Title: Protein composition of a perfusion-decellularized mouse kidney scaffold

Both kidneys of a mouse were decellularized together by whole-organ perfusion with detergent, leaving acellular extracellular matrix scaffolds. The pair was pooled, extracted with CHAPS and urea, digested with trypsin on a filter, and analysed by label-free shotgun mass spectrometry. The aim was to catalogue the kidney matrisome, the structural and associated proteins of the extracellular matrix.

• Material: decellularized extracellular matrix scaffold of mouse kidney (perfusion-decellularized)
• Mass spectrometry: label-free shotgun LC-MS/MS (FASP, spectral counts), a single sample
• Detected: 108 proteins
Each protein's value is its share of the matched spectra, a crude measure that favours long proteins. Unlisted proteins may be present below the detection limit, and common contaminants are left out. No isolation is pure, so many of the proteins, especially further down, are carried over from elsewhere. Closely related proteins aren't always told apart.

1. Nid1 — 50000 ppm, known location: secreted and extracellular space
2. Tinag — 37000 ppm
3. Actg1 — 32000 ppm, known location: cytoplasm and cytoskeleton
4. Col1a1 — 29000 ppm, known location: secreted and extracellular space
5. Atp5f1b — 27000 ppm, known location: mitochondrion
6. Actn4 — 23000 ppm, known location: nucleus and cytoplasm
7. Hspg2 — 22000 ppm, known location: secreted and extracellular space
8. Lama5 — 21000 ppm, known location: secreted and extracellular space
9. Atp5f1a — 21000 ppm, known location: mitochondrion and cell membrane
10. Hspd1 — 18000 ppm, known location: mitochondrion
11. Atp1a1 — 18000 ppm, known location: cell membrane and basolateral cell membrane
12. Col6a3 — 17000 ppm
13. Glud1 — 17000 ppm, known location: mitochondrion and endoplasmic reticulum
14. Lamb1 — 16000 ppm, known location: secreted and extracellular space
15. Col1a2 — 16000 ppm, known location: secreted and extracellular space
16. Ass1 — 15000 ppm, known location: cytoplasm and cytosol
17. Aco2 — 13000 ppm, known location: mitochondrion
18. Lrp2 — 12000 ppm, known location: apical cell membrane and endosome lumen
19. Vim — 11000 ppm, known location: cytoplasm and cytoskeleton
20. Lamc1 — 9900 ppm, known location: secreted and extracellular space
21. Acsm2 — 9200 ppm, known location: mitochondrion
22. Cat — 9200 ppm, known location: peroxisome
23. Hsp90ab1 — 8400 ppm, known location: cytoplasm and melanosome
24. Col4a2 — 8400 ppm, known location: secreted and extracellular space
25. Lamb2 — 8400 ppm, known location: secreted and extracellular space
26. Col6a2 — 7600 ppm, known location: secreted and extracellular space
27. Gstp1 — 7600 ppm, known location: cytoplasm and mitochondrion
28. Hspa5 — 7600 ppm, known location: endoplasmic reticulum and melanosome
29. Sptan1 — 7600 ppm, known location: cytoplasm and cytoskeleton
30. Gstm1 — 6900 ppm, known location: cytoplasm
31. Selenbp2 — 6900 ppm, known location: nucleus and cytoplasm
32. C3 — 6100 ppm, known location: secreted and cell surface
33. Bhmt — 6100 ppm, known location: cytoplasm and cytosol
34. Ca3 — 6100 ppm, known location: cytoplasm
35. Aldob — 6100 ppm, known location: cytoplasm and cytosol
36. Ahcy — 6100 ppm, known location: cytoplasm and melanosome
37. Actn1 — 6100 ppm, known location: cytoplasm and cytoskeleton
38. Acadm — 6100 ppm, known location: mitochondrion
39. Atp6v1a — 6100 ppm, known location: cytoplasm and cytosol
40. Aldh6a1 — 5300 ppm, known location: mitochondrion
41. Hnrnpa2b1 — 5300 ppm, known location: nucleus and nucleoplasm
42. Vil1 — 5300 ppm, known location: cytoplasm and cytoskeleton
43. Mep1a — 5300 ppm, known location: membrane
44. Gpx1 — 5300 ppm, known location: cytoplasm and mitochondrion
45. Sod1 — 5300 ppm, known location: cytoplasm and nucleus
46. Cyb5a — 5300 ppm, known location: endoplasmic reticulum and microsome membrane
47. Fgb — 5300 ppm, known location: secreted
48. Enpep — 5300 ppm, known location: cell membrane
49. Immt — 4600 ppm, known location: mitochondrion
50. Fn1 — 4600 ppm, known location: secreted and extracellular space
51. Myl1 — 4600 ppm
52. P4hb — 4600 ppm, known location: endoplasmic reticulum and melanosome
53. Alpha-amylase (Q8C5B4) — 4600 ppm
54. Scp2 — 4600 ppm, known location: cytoplasm and peroxisome
55. Ehhadh — 4600 ppm, known location: peroxisome
56. Cltc — 4600 ppm, known location: cytoplasmic vesicle membrane and membrane
57. Hspa8 — 4600 ppm, known location: cytoplasm and melanosome
58. Fbn1 — 3800 ppm, known location: secreted and extracellular space
59. Ezr — 3800 ppm, known location: apical cell membrane and cell projection
60. H4c1 — 3800 ppm, known location: nucleus and chromosome
61. Got2 — 3800 ppm, known location: mitochondrion and cell membrane
62. Prdx1 — 3800 ppm, known location: cytoplasm
63. Pc — 3800 ppm, known location: mitochondrion
64. Eef1a1 — 3800 ppm, known location: cytoplasm and nucleus
65. Gsta3 — 3800 ppm, known location: cytoplasm
66. Myh9 — 3800 ppm, known location: cytoplasm and cytoskeleton
67. Uqcrc1 — 3800 ppm, known location: mitochondrion
68. Acaa2 — 3800 ppm, known location: mitochondrion
69. Acadl — 3800 ppm, known location: mitochondrion
70. Vcp — 3100 ppm, known location: cytoplasm and cytosol
71. Ppia — 3100 ppm, known location: cytoplasm and secreted
72. H2bu2 — 3100 ppm, known location: nucleus and chromosome
73. Dpp4 — 3100 ppm, known location: secreted and cell membrane
74. Col6a1 — 3100 ppm, known location: secreted and extracellular space
75. Hspe1 — 3100 ppm, known location: mitochondrion
76. Aldh2 — 3100 ppm, known location: mitochondrion
77. Me1 — 3100 ppm, known location: cytoplasm
78. Gsn — 3100 ppm, known location: cytoplasm and cytoskeleton
79. Tuba1b — 3100 ppm, known location: cytoplasm and cytoskeleton
80. Abat — 3100 ppm, known location: mitochondrion
81. Sptbn1 — 3100 ppm, known location: cytoplasm and cytoskeleton
82. Hbbt1 — 3100 ppm
83. Ndufs1 — 3100 ppm, known location: mitochondrion
84. Hadha — 3100 ppm, known location: mitochondrion
85. Col18a1 — 3100 ppm, known location: secreted and extracellular space
86. Canx — 3100 ppm, known location: endoplasmic reticulum and mitochondrion
87. Aldh8a1 — 2300 ppm, known location: cytoplasm
88. Aifm1 — 2300 ppm, known location: mitochondrion and cytoplasm
89. Tpm3 — 2300 ppm, known location: cytoplasm and cytoskeleton
90. Prdx6 — 2300 ppm, known location: cytoplasm and lysosome
91. Pcca — 2300 ppm, known location: mitochondrion
92. Adh1 — 2300 ppm, known location: cytoplasm
93. Otc — 2300 ppm, known location: mitochondrion
94. Tkt — 2300 ppm
95. Hmgcs2 — 2300 ppm, known location: mitochondrion
96. Hsp90aa1 — 2300 ppm, known location: nucleus and cytoplasm
97. Emilin1 — 2300 ppm, known location: secreted and extracellular space
98. Asl — 2300 ppm
99. Fbln5 — 2300 ppm, known location: secreted and extracellular space
100. H3-3a — 2300 ppm, known location: nucleus and chromosome
101. Fga — 2300 ppm, known location: secreted
102. Sdha — 2300 ppm, known location: mitochondrion
103. Eno1 — 2300 ppm, known location: cytoplasm and cell membrane
104. Tgm2 — 2300 ppm, known location: cytoplasm and cytosol
105. Hsp90b1 — 2300 ppm, known location: endoplasmic reticulum and sarcoplasmic reticulum lumen
106. Hspa9 — 2300 ppm, known location: mitochondrion and nucleus
107. Aldh1l1 — 2300 ppm, known location: cytoplasm and cytosol
108. Anpep — 2300 ppm, known location: cell membrane

Basement-membrane components are prominent, including nidogen-1, perlecan, laminin alpha-5, beta-1, beta-2 and gamma-1, type IV collagen and tubulointerstitial nephritis antigen-like, consistent with the dense glomerular and tubular basement membranes of the kidney. Proximal tubule proteins such as megalin (Lrp2), Na+/K+-ATPase alpha-1, meprin A and glutamyl aminopeptidase, along with many mitochondrial enzymes, are still detected. These show that cellular material was not fully removed. Values are each protein's share of the sample's spectral counts, not absolute amounts.